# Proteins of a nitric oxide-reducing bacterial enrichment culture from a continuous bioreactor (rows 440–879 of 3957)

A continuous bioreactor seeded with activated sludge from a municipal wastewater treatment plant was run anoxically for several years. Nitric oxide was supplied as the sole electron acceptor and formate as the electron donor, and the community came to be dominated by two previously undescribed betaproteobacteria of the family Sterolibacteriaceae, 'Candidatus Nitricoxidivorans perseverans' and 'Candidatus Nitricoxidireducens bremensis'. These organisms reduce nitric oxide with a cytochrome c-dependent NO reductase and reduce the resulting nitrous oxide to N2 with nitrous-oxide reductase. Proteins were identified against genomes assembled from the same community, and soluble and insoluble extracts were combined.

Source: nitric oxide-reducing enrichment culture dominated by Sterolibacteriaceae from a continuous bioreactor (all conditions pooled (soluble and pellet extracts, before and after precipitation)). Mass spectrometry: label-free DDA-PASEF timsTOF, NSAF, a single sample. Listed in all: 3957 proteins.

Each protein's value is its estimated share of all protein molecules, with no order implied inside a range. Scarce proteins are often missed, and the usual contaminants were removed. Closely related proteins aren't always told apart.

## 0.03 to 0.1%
id,description
OEL20_01045,recombinase RecA [bin2]
OEL20_02970,F0F1 ATP synthase subunit alpha [bin2]
OEL20_05545,30S ribosomal protein S18 [bin2]
OEL20_08490,1-(5-phosphoribosyl)-5-[(5- phosphoribosylamino)methylideneamino]imidazole-4- carboxamide isomerase [bin2]
OEL20_08885,sulfurtransferase TusA family protein [bin2]
OEL20_09330,HU family DNA-binding protein [bin2]
OEL20_10690,nucleoside-diphosphate kinase [bin2]
OEL20_10790,50S ribosomal protein L28 [bin2]
OEL20_10875,cold-shock protein [bin2]
OEL20_11570,30S ribosomal protein S5 [bin2]
OEL20_11620,50S ribosomal protein L16 [bin2]
OEL20_11625,30S ribosomal protein S3 [bin2]
OEL20_12160,phosphopyruvate hydratase [bin2]
OEL20_15300,RNA polymerase sigma factor RpoD [bin2]
OEL20_19625,DNA-directed RNA polymerase subunit beta [bin2]
OEL20_19630,50S ribosomal protein L7/L12 [bin2]
OEL20_19640,50S ribosomal protein L1 [bin2]
OEL20_19690,DNA-directed RNA polymerase subunit beta' [bin2]
OEL49_00855,nucleoside-diphosphate kinase [bin7]
OEL49_02725,2-isopropylmalate synthase [bin7]
OEL49_10105,DUF883 family protein [bin7]
OEL49_10185,F0F1 ATP synthase subunit alpha [bin7]
OEL49_10610,P-II family nitrogen regulator [bin7]
OEL49_11160,methionine adenosyltransferase [bin7]
OEL49_11780,30S ribosomal protein S15 [bin7]
OEL49_13250,co-chaperone GroES [bin7]
OEL49_13595,30S ribosomal protein S3 [bin7]
OEL49_13640,elongation factor G [bin7]
OEL49_14380,nitrate reductase catalytic subunit NapA [bin7]
OEL49_15190,Fe-S cluster assembly scaffold IscU [bin7]
OEL49_15465,phosphopyruvate hydratase [bin7]
OEL49_15705,50S ribosomal protein L13 [bin7]
OEL83_02315,ATP synthase F0 subunit C [bin3]
OEL83_03050,molybdopterin-dependent oxidoreductase [bin3]
OEL83_05710,rubrerythrin family protein [bin3]
OEL83_07315,OmpA family protein [bin3]
OEL83_08285,hypothetical protein [bin3]
OEL83_11695,DNA-binding protein HU-beta [under95]
OEL83_16510,4Fe-4S binding protein [bin3]
OEL83_17880,formate dehydrogenase-N subunit alpha [bin3]
OEL83_18500,bifunctional methylenetetrahydrofolate dehydrogenase/methenyltetrahydrofolate cyclohydrolase FolD [bin3]
OEL83_18615,amino acid ABC transporter substrate-binding protein [bin3]
OEL83_19495,hydrogenase iron-sulfur subunit [bin3]
OEL83_19600,30S ribosomal protein S10 [bin3]
OEL83_20635,acetyl-CoA decarbonylase/synthase complex subunit delta [bin3]
OEL83_20645,acetyl-CoA decarbonylase/synthase complex subunit alpha/beta [bin3]
OEL86_00055,OmpA family protein [bin6]
OEL86_01400,translation elongation factor Ts [bin6]
OEL86_04200,30S ribosomal protein S18 [bin6]
OEL86_06195,response regulator [bin6]
OEL86_08415,thiosulfate oxidation carrier complex protein SoxZ [bin6]
OEL86_08785,ADP-forming succinate--CoA ligase subunit beta [bin6]
OEL86_09225,nitrite reductase [bin6]
OEL86_09625,nucleoside-diphosphate kinase [bin6]
OEL86_10620,50S ribosomal protein L28 [bin6]
OEL86_10695,cold-shock protein [bin6]
OEL86_12080,30S ribosomal protein S1 [bin6]
OEL86_16475,hypothetical protein [bin6]
OEL86_16655,F0F1 ATP synthase subunit alpha [bin6]
OEL86_17195,30S ribosomal protein S3 [bin6]
OEL86_17200,50S ribosomal protein L16 [bin6]
OEL86_17250,30S ribosomal protein S5 [bin6]
OEL86_18355,recombinase RecA [bin6]
OEL86_19045,type I glyceraldehyde-3-phosphate dehydrogenase [bin6]
OEL86_19320,DNA-directed RNA polymerase subunit beta [bin6]
OEL86_19335,50S ribosomal protein L1 [bin6]
OEL86_19345,transcription termination/antitermination protein NusG [bin6]
OEL86_19370,elongation factor G [bin6]
OEL86_19385,DNA-directed RNA polymerase subunit beta' [bin6]
OEL88_00480,DNA-directed RNA polymerase subunit alpha [bin5]
OEL88_00485,30S ribosomal protein S4 [bin5]
OEL88_00495,30S ribosomal protein S13 [bin5]
OEL88_00525,30S ribosomal protein S5 [bin5]
OEL88_00560,50S ribosomal protein L14 [bin5]
OEL88_00570,50S ribosomal protein L29 [bin5]
OEL88_00595,50S ribosomal protein L2 [bin5]
OEL88_00640,DNA-directed RNA polymerase subunit beta' [bin5]
OEL88_00645,DNA-directed RNA polymerase subunit beta [bin5]
OEL88_00935,elongation factor G [bin5]
OEL88_00945,CZB domain-containing protein [bin5]
OEL88_03960,NAD(P)/FAD-dependent oxidoreductase [bin5]
OEL88_04090,DUF883 family protein [bin5]
OEL88_04510,DNA polymerase III subunit beta [bin5]
OEL88_04620,F0F1 ATP synthase subunit alpha [bin5]
OEL88_05075,hypothetical protein [bin5]
OEL88_05785,4-hydroxy-tetrahydrodipicolinate reductase [bin5]
OEL88_06105,50S ribosomal protein L31 [bin5]
OEL88_06315,adenylate kinase [bin5]
OEL88_07035,c-type cytochrome [bin5]
OEL88_08235,1-(5-phosphoribosyl)-5-[(5- phosphoribosylamino)methylideneamino]imidazole-4- carboxamide isomerase [bin5]
OEL88_08855,hypothetical protein [bin5]
OEL88_08950,SPFH/Band 7/PHB domain protein [bin5]
OEL88_09770,acetate--CoA ligase [bin5]
OEL88_10330,IMP dehydrogenase [bin5]
OEL88_10435,translation elongation factor Ts [bin5]
OEL88_10585,polyribonucleotide nucleotidyltransferase [bin5]
OEL88_10665,4Fe-4S dicluster domain-containing protein [bin5]
OEL88_12530,30S ribosomal protein S6 [bin5]
OEL88_13205,peptidoglycan-associated lipoprotein Pal [bin5]
OEL88_14410,IscS subfamily cysteine desulfurase [bin5]
OEL88_14590,fructose-bisphosphate aldolase class II [bin5]
OEL88_14605,type I glyceraldehyde-3-phosphate dehydrogenase [bin5]
OEL88_14950,50S ribosomal protein L20 [bin5]
OEL88_15580,OmpA family protein [bin5]
OEL88_15640,integration host factor subunit beta [bin5]
OEL88_16330,iron-sulfur cluster insertion protein ErpA [bin5]
OEL90_04845,HU family DNA-binding protein [bin4]
OEL90_05640,cold-shock protein [bin4]
OEL90_10255,hypothetical protein [bin4]
OEL90_10510,TAXI family TRAP transporter solute-binding subunit [bin4]
OEL90_13600,formate--tetrahydrofolate ligase [bin4]
OEL90_14805,hypothetical protein [bin4]
OEL90_14835,hypothetical protein [bin4]
OHM77_00110,DUF262 domain-containing protein [bin1]
OHM77_00115,DUF3696 domain-containing protein [bin1]
OHM77_00175,DnrO protein
OHM77_00215,caspase family protein [bin1]
OHM77_00255,ATP-binding protein [bin1]
OHM77_00305,TolC family protein [bin1]
OHM77_00370,CpaF family protein [bin1]
OHM77_00380,type II and III secretion system protein family protein [bin1]
OHM77_00400,response regulator [bin1]
OHM77_00405,PhoH family protein [bin1]
OHM77_00415,homoserine dehydrogenase [bin1]
OHM77_00810,TolC family protein [bin1]
OHM77_01365,carboxylating nicotinate-nucleotide diphosphorylase [bin1]
OHM77_01445,Spy/CpxP family protein refolding chaperone [bin1]
OHM77_01595,3'-5' exonuclease [bin1]
OHM77_01630,DUF433 domain-containing protein [bin1]
OHM77_01675,fumarate hydratase [bin1]
OHM77_01735,molybdopterin-guanine dinucleotide biosynthesis protein B [bin1]
OHM77_01760,preQ(1) synthase [bin1]
OHM77_01765,chromosome segregation protein SMC [bin1]
OHM77_01780,UTP--glucose-1-phosphate uridylyltransferase GalU [bin1]
OHM77_01795,LysR family transcriptional regulator [bin1]
OHM77_01835,aspartate/tyrosine/aromatic aminotransferase [bin1]
OHM77_01985,type II toxin-antitoxin system prevent-host-death family antitoxin [bin1]
OHM77_02085,outer membrane beta-barrel protein [bin1]
OHM77_02380,M20 family metallopeptidase [bin1]
OHM77_02395,Uncharacterized protein
OHM77_02470,AmmeMemoRadiSam system radical SAM enzyme [bin1]
OHM77_02480,AmmeMemoRadiSam system protein B [bin1]
OHM77_02495,"2-C-methyl-D-erythritol 2,4-cyclodiphosphate synthase [bin1]"
OHM77_02540,BrnA antitoxin family protein [bin1]
OHM77_02580,S-methyl-5'-thioinosine phosphorylase [bin1]
OHM77_02610,ribosome recycling factor [bin1]
OHM77_02650,3-hydroxyacyl-ACP dehydratase FabZ [bin1]
OHM77_02710,DUF4124 domain-containing protein [bin1]
OHM77_02715,IMP dehydrogenase [bin1]
OHM77_02905,DUF2934 domain-containing protein [bin1]
OHM77_03075,EAL domain-containing protein [bin1]
OHM77_03100,DEAD/DEAH box helicase [bin1]
OHM77_03125,energy-dependent translational throttle protein EttA [bin1]
OHM77_03155,DUF1015 family protein [bin1]
OHM77_03160,3-deoxy-7-phosphoheptulonate synthase [bin1]
OHM77_03180,folate-binding protein [bin1]
OHM77_03250,elongation factor P [bin1]
OHM77_03285,DUF4845 domain-containing protein [bin1]
OHM77_03330,beta-ketoacyl-ACP synthase II [bin1]
OHM77_03470,enoyl-ACP reductase FabI [bin1]
OHM77_03490,endopeptidase La [bin1]
OHM77_03495,ATP-dependent Clp protease ATP-binding subunit ClpX [bin1]
OHM77_03560,ethylbenzene dehydrogenase-related protein [bin1]
OHM77_03615,DsrE family protein [bin1]
OHM77_03685,Uncharacterized protein
OHM77_03755,ATP-dependent chaperone ClpB [bin1]
OHM77_03765,acetyl-CoA carboxylase carboxyltransferase subunit alpha [bin1]
OHM77_03830,DUF2863 family protein [bin1]
OHM77_03905,adenylosuccinate synthase [bin1]
OHM77_03965,helix-turn-helix domain-containing protein [bin1]
OHM77_04060,transcription termination factor NusA [bin1]
OHM77_04070,Ribosomal large subunit pseudouridine synthase B [under95]
OHM77_04155,serine O-acetyltransferase [bin1]
OHM77_04180,CZB domain-containing protein [bin1]
OHM77_04195,peroxiredoxin [bin1]
OHM77_04200,dihydrolipoyl dehydrogenase [bin1]
OHM77_04205,2-oxoglutarate dehydrogenase complex dihydrolipoyllysine-residue succinyltransferase [bin1]
OHM77_04215,citrate synthase [bin1]
OHM77_04255,citramalate synthase [bin1]
OHM77_04260,3-isopropylmalate dehydratase large subunit [bin1]
OHM77_04355,3-phosphoserine/phosphohydroxythreonine transaminase [bin1]
OHM77_04415,response regulator transcription factor [bin1]
OHM77_04475,sulfurtransferase complex subunit TusB [bin1]
OHM77_04480,TusE/DsrC/DsvC family sulfur relay protein [bin1]
OHM77_04490,(Fe-S)-binding protein [bin1]
OHM77_04535,response regulator [bin1]
OHM77_04545,NUDIX hydrolase [bin1]
OHM77_04660,fimbria/pilus periplasmic chaperone [bin1]
OHM77_04735,DUF465 domain-containing protein [bin1]
OHM77_04790,O-succinylhomoserine sulfhydrylase [bin1]
OHM77_04795,amidophosphoribosyltransferase [bin1]
OHM77_04805,SPOR domain-containing protein [bin1]
OHM77_04820,tryptophan synthase subunit alpha [bin1]
OHM77_04875,chorismate synthase [bin1]
OHM77_04975,YajQ family cyclic di-GMP-binding protein [bin1]
OHM77_04980,pyrimidine/purine nucleoside phosphorylase [bin1]
OHM77_04985,argininosuccinate synthase [bin1]
OHM77_05015,sodium-translocating pyrophosphatase [bin1]
OHM77_05020,6-phosphofructokinase [bin1]
OHM77_05045,biopolymer transporter ExbD [bin1]
OHM77_05050,MotA/TolQ/ExbB proton channel family protein [bin1]
OHM77_05075,DUF192 domain-containing protein [bin1]
OHM77_05260,HAMP domain-containing methyl-accepting chemotaxis protein [bin1]
OHM77_05280,peptidylprolyl isomerase [bin1]
OHM77_05410,"dTDP-4-dehydrorhamnose 3,5-epimerase [bin1]"
OHM77_05500,flagellar basal-body MS-ring/collar protein FliF [bin1]
OHM77_05625,flagellar basal body P-ring formation chaperone FlgA [bin1]
OHM77_05675,chemotaxis protein CheA [bin1]
OHM77_05690,chemotaxis protein [bin1]
OHM77_05770,Uncharacterized protein
OHM77_05950,aspartate 1-decarboxylase [bin1]
OHM77_05990,TlpA family protein disulfide reductase [bin1]
OHM77_06005,ABC transporter ATP-binding protein [bin1]
OHM77_06025,Uncharacterized protein
OHM77_06195,protein translocase subunit SecD [bin1]
OHM77_06215,adenylosuccinate lyase [bin1]
OHM77_06245,zinc-finger domain-containing protein [bin1]
OHM77_06360,hydroxymethylbilane synthase [bin1]
OHM77_06425,ParB/Sulfiredoxin domain-containing protein
OHM77_06450,LPS-assembly protein LptD [bin1]
OHM77_06455,peptidylprolyl isomerase [bin1]
OHM77_06485,phosphoribosylaminoimidazolesuccinocarboxamide synthase [bin1]
OHM77_06525,transketolase [bin1]
OHM77_06565,polyphosphate:AMP phosphotransferase [bin1]
OHM77_06575,oxidative damage protection protein [bin1]
OHM77_06580,phosphate signaling complex protein PhoU [bin1]
OHM77_06590,dihydrolipoyllysine-residue acetyltransferase [bin1]
OHM77_06630,alanine--tRNA ligase [bin1]
OHM77_06670,DEAD/DEAH box helicase [bin1]
OHM77_06675,Re/Si-specific NAD(P)(+) transhydrogenase subunit beta [bin1]
OHM77_06750,imidazoleglycerol-phosphate dehydratase HisB [bin1]
OHM77_06940,DUF4212 domain-containing protein [bin1]
OHM77_06960,tetratricopeptide repeat protein [bin1]
OHM77_07380,glucose-1-phosphate adenylyltransferase [bin1]
OHM77_07405,DUF6680 domain-containing protein
OHM77_07450,FecR family protein [bin1]
OHM77_07455,tetratricopeptide repeat protein [bin1]
OHM77_07465,dCTP deaminase [bin1]
OHM77_07515,AF1514 family protein [bin1]
OHM77_07585,glutamate-5-semialdehyde dehydrogenase [bin1]
OHM77_07630,RNA polymerase sigma factor RpoD [bin1]
OHM77_07695,Uncharacterized protein
OHM77_07770,guanylate kinase [bin1]
OHM77_07845,DUF4124 domain-containing protein [bin1]
OHM77_07930,protein-L-isoaspartate(D-aspartate) O-methyltransferase [bin1]
OHM77_08010,type IV pilus twitching motility protein PilT [bin1]
OHM77_08080,rhodanese-like domain-containing protein [bin1]
OHM77_08120,cell division protein ZapA [bin1]
OHM77_08145,UPF0175 family protein [bin1]
OHM77_08235,dihydroxy-acid dehydratase [bin1]
OHM77_08255,Uncharacterized protein
OHM77_08360,PDZ domain-containing protein [bin1]
OHM77_08410,DNA topoisomerase III [bin1]
OHM77_08450,MBL fold metallo-hydrolase [bin1]
OHM77_08465,AsmA family protein [bin1]
OHM77_08500,redox-regulated ATPase YchF [bin1]
OHM77_08515,ribose-phosphate pyrophosphokinase [bin1]
OHM77_08560,insulinase family protein [bin1]
OHM77_08565,insulinase family protein [bin1]
OHM77_08595,nitrous oxide reductase accessory protein NosL [bin1]
OHM77_08605,peptidoglycan-binding protein [bin1]
OHM77_08905,Lipocalin-like domain-containing protein
OHM77_09135,acetyl-CoA carboxylase biotin carboxylase subunit [bin1]
OHM77_09265,ParB/RepB/Spo0J family partition protein [bin1]
OHM77_09305,F0F1 ATP synthase subunit gamma [bin1]
OHM77_09315,F0F1 ATP synthase subunit epsilon [bin1]
OHM77_09410,Uncharacterized protein
OHM77_09440,Uncharacterized protein
OHM77_09585,rod shape-determining protein [bin1]
OHM77_09600,Asp-tRNA(Asn)/Glu-tRNA(Gln) amidotransferase subunit GatB [bin1]
OHM77_09605,DUF4124 domain-containing protein
OHM77_09765,PTS IIA-like nitrogen regulatory protein PtsN [bin1]
OHM77_09810,PmeII family type II restriction endonuclease [bin1]
OHM77_09820,transcription antitermination factor NusB [bin1]
OHM77_09825,"6,7-dimethyl-8-ribityllumazine synthase [bin1]"
OHM77_09830,"bifunctional 3,4-dihydroxy-2-butanone-4-phosphate synthase/GTP cyclohydrolase II [bin1]"
OHM77_09845,divalent-cation tolerance protein CutA [bin1]
OHM77_09915,U32 family peptidase [bin1]
OHM77_09920,TonB-dependent receptor [bin1]
OHM77_09955,CBS domain-containing protein [bin1]
OHM77_09965,SPOR domain-containing protein [bin1]
OHM77_10020,UbiX family flavin prenyltransferase [bin1]
OHM77_10135,efflux RND transporter periplasmic adaptor subunit [bin1]
OHM77_10150,type II toxin-antitoxin system prevent-host-death family antitoxin [bin1]
OHM77_10575,polysaccharide biosynthesis protein [bin1]
OHM77_10625,DUF4124 domain-containing protein [bin1]
OHM77_10685,cytochrome c-type biogenesis protein CcmH [bin1]
OHM77_10690,DsbE family thiol:disulfide interchange protein [bin1]
OHM77_10735,addiction module protein [bin1]
OHM77_10755,sulfide/dihydroorotate dehydrogenase-like FAD/NAD-binding protein [bin1]
OHM77_10855,"2,3-diphosphoglycerate-dependent phosphoglycerate mutase [bin1]"
OHM77_10870,glutaredoxin 3 [bin1]
OHM77_10880,SH3 domain-containing protein [bin1]
OHM77_10885,NAD(P)-dependent glycerol-3-phosphate dehydrogenase [bin1]
OHM77_10890,GspE/PulE family protein [bin1]
OHM77_10915,type II secretion system GspH family protein [bin1]
OHM77_10935,pilus (MSHA type) biogenesis protein MshL [bin1]
OHM77_11005,porphobilinogen synthase [bin1]
OHM77_11015,acetylglutamate kinase [bin1]
OHM77_11030,aspartate--tRNA ligase [bin1]
OHM77_11115,OsmC family protein [bin1]
OHM77_11205,50S ribosomal protein L21 [bin1]
OHM77_11225,SPOR domain-containing protein [bin1]
OHM77_11250,serine hydroxymethyltransferase [bin1]
OHM77_11305,YebC/PmpR family DNA-binding transcriptional regulator [bin1]
OHM77_11320,TonB-dependent receptor [bin1]
OHM77_11340,adenosylhomocysteinase [bin1]
OHM77_11370,CoA-binding protein [bin1]
OHM77_11380,DUF484 family protein [bin1]
OHM77_11440,pilus assembly protein PilM [bin1]
OHM77_11450,type 4a pilus biogenesis protein PilO [bin1]
OHM77_11455,pilus assembly protein PilP [bin1]
OHM77_11485,glutamate synthase subunit beta [bin1]
OHM77_11725,50S ribosomal protein L36 [bin1]
OHM77_11800,pyruvate carboxylase [bin1]
OHM77_11880,efflux RND transporter periplasmic adaptor subunit [bin1]
OHM77_11960,Lipoprotein
OHM77_11970,division/cell wall cluster transcriptional repressor MraZ [bin1]
OHM77_12085,DUF1640 domain-containing protein
OHM77_12175,anthranilate synthase component I [bin1]
OHM77_12210,carbon-nitrogen hydrolase family protein [bin1]
OHM77_12240,SulP family inorganic anion transporter [bin1]
OHM77_12320,phosphate/phosphite/phosphonate ABC transporter substrate-binding protein [bin1]
OHM77_12360,Stp1/IreP family PP2C-type Ser/Thr phosphatase [bin1]
OHM77_12465,efflux RND transporter periplasmic adaptor subunit [bin1]
OHM77_12520,4Fe-4S dicluster domain-containing protein [bin1]
OHM77_12550,4Fe-4S dicluster domain-containing protein [bin1]
OHM77_12575,Uncharacterized protein
OHM77_12615,leucyl aminopeptidase [bin1]
OHM77_12645,biosynthetic-type acetolactate synthase large subunit [bin1]
OHM77_12660,phosphatidylserine decarboxylase [bin1]
OHM77_12735,exodeoxyribonuclease VII small subunit [bin1]
OHM77_12750,sulfurtransferase [bin1]
OHM77_12780,ferritin family protein [bin1]
OHM77_12785,4Fe-4S dicluster domain-containing protein [bin1]
OHM77_12825,4Fe-4S dicluster domain-containing protein [bin1]
OHM77_12845,CoA-binding domain-containing protein
OHM77_12980,"cytochrome-c oxidase, cbb3-type subunit III [bin1]"
OHM77_13010,DUF2249 domain-containing protein [bin1]
OHM77_13275,transcription elongation factor GreA [bin1]
OHM77_13340,PstS family phosphate ABC transporter substrate-binding protein [bin1]
OHM77_13405,NADH-quinone oxidoreductase subunit NuoF [bin1]
OHM77_13410,NADH-quinone oxidoreductase subunit NuoG [bin1]
OHM77_13460,50S ribosomal protein L35 [bin1]
OHM77_13465,50S ribosomal protein L20 [bin1]
OHM77_13480,integration host factor subunit alpha [bin1]
OHM77_13540,4-hydroxy-tetrahydrodipicolinate synthase [bin1]

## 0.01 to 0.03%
id,protein
OEL20_02745,hypothetical protein [bin2]
OEL20_07710,elongation factor G [bin2]
OEL20_12985,2-isopropylmalate synthase [bin2]
OEL20_13910,type I glutamate--ammonia ligase [bin2]
OEL49_04280,integration host factor subunit beta [bin7]
OEL49_04580,acetate--CoA ligase [bin7]
OEL49_13605,30S ribosomal protein S19 [bin7]
OEL49_13660,DNA-directed RNA polymerase subunit beta [bin7]
OEL53_06670,Re/Si-specific NAD(P)(+) transhydrogenase subunit beta [bin8]
OEL83_02405,F0F1 ATP synthase subunit alpha [bin3]
OEL83_03990,pyridoxamine 5'-phosphate oxidase family protein [bin3]
OEL83_04035,hypothetical protein [bin3]
OEL83_10745,desulfoferrodoxin [bin3]
OEL83_15415,hypothetical protein [bin3]
OEL83_16555,hydroxylamine reductase [bin3]
OEL83_19565,50S ribosomal protein L7/L12 [bin3]
OEL86_00235,nickel-dependent hydrogenase large subunit [bin6]
OEL86_07155,methionine adenosyltransferase [bin6]
OEL86_08275,2-isopropylmalate synthase [bin6]
OEL86_14545,elongation factor G [bin6]
OEL88_00225,nitrite reductase [bin5]
OEL88_04610,F0F1 ATP synthase subunit B [bin5]
OEL88_07995,ADP-forming succinate--CoA ligase subunit beta [bin5]
OEL88_09630,Rne/Rng family ribonuclease [bin5]
OEL88_10395,OmpH family outer membrane protein [bin5]
OEL88_13045,methionine adenosyltransferase [bin5]
OEL88_15965,Re/Si-specific NAD(P)(+) transhydrogenase subunit alpha [bin5]
OHM77_00235,response regulator [bin1]
OHM77_00310,peptidase domain-containing ABC transporter [bin1]
OHM77_00345,pilus assembly protein TadG-related protein [bin1]
OHM77_01550,ClpXP protease specificity-enhancing factor [bin1]
OHM77_01820,"GTP 3',8-cyclase MoaA [bin1]"
OHM77_02070,undecaprenyl-phosphate glucose phosphotransferase [bin1]
OHM77_02115,chain length determinant protein tyrosine kinase EpsG [bin1]
OHM77_02205,Gfo/Idh/MocA family oxidoreductase [bin1]
OHM77_02605,UMP kinase [bin1]
OHM77_03005,ABC transporter ATP-binding protein [bin1]
OHM77_03145,glycine cleavage system aminomethyltransferase GcvT [bin1]
OHM77_03885,EAL domain-containing protein [bin1]
OHM77_03940,ribosome biogenesis GTPase Der [bin1]
OHM77_04275,D-glycero-beta-D-manno-heptose-7-phosphate kinase [bin1]
OHM77_04295,integration host factor subunit beta [bin1]
OHM77_04305,Cytidylate kinase [under95]
OHM77_04360,DNA gyrase subunit A [bin1]
OHM77_04640,lysine--tRNA ligase [bin1]
OHM77_04815,"acetyl-CoA carboxylase, carboxyltransferase subunit beta [bin1]"
OHM77_04825,tryptophan synthase subunit beta [bin1]
OHM77_04850,aspartate-semialdehyde dehydrogenase [bin1]
OHM77_05680,protein phosphatase CheZ [bin1]
OHM77_06000,protein NosL [bin1]
OHM77_06170,integrase arm-type DNA-binding domain-containing protein [bin1]
OHM77_06220,glutathione S-transferase N-terminal domain-containing protein [bin1]
OHM77_06255,nuclear transport factor 2 family protein [bin1]
OHM77_06435,Xaa-Pro aminopeptidase [bin1]
OHM77_06480,M3 family metallopeptidase [bin1]
OHM77_06510,pyruvate kinase [bin1]
OHM77_06535,ribulose-bisphosphate carboxylase [bin1]
OHM77_06735,imidazole glycerol phosphate synthase subunit HisF [bin1]
OHM77_06795,outer membrane lipid asymmetry maintenance protein MlaD [bin1]
OHM77_06825,tetratricopeptide repeat protein [bin1]
OHM77_07335,metalloprotease PmbA [bin1]
OHM77_07460,arginine/lysine/ornithine decarboxylase [bin1]
OHM77_07680,rRNA maturation RNase YbeY [bin1]
OHM77_07775,YicC family protein [bin1]
OHM77_07960,DUF167 family protein [bin1]
OHM77_08015,PilT/PilU family type 4a pilus ATPase [bin1]
OHM77_08215,c-type cytochrome [bin1]
OHM77_08425,LysM peptidoglycan-binding domain-containing protein [bin1]
OHM77_09175,MOSC domain-containing protein [bin1]
OHM77_09360,TonB-dependent receptor [bin1]
OHM77_09475,caspase family protein [bin1]
OHM77_09905,SCP2 sterol-binding domain-containing protein [bin1]
OHM77_09960,arginine--tRNA ligase [bin1]
OHM77_10140,ABC transporter ATP-binding protein [bin1]
OHM77_10320,Uma2 family endonuclease [bin1]
OHM77_10475,GNAT family N-acetyltransferase [bin1]
OHM77_10545,SPASM domain-containing protein [bin1]
OHM77_10680,c-type cytochrome biogenesis protein CcmI [bin1]
OHM77_10705,heme exporter protein CcmD [bin1]
OHM77_10925,tetratricopeptide repeat protein [bin1]
OHM77_10940,MSHA biogenesis protein MshK
OHM77_11135,Uncharacterized protein
OHM77_11490,bifunctional UDP-N-acetylglucosamine diphosphorylase/glucosamine-1-phosphate N-acetyltransferase GlmU [bin1]
OHM77_11495,glutamine--fructose-6-phosphate transaminase (isomerizing) [bin1]
OHM77_12185,ribulose-phosphate 3-epimerase [bin1]
OHM77_12810,2-oxoacid:acceptor oxidoreductase family protein [bin1]
OHM77_12815,CoB--CoM heterodisulfide reductase iron-sulfur subunit A family protein [bin1]
OHM77_12835,FAD/NAD(P)-binding protein [bin1]
OHM77_12840,ATP citrate synthase
OHM77_12995,DUF3149 domain-containing protein [bin1]
OHM77_13120,SCO family protein [bin1]
OHM77_13160,oxygen-independent coproporphyrinogen III oxidase [bin1]
OHM77_13585,aspartate kinase [bin1]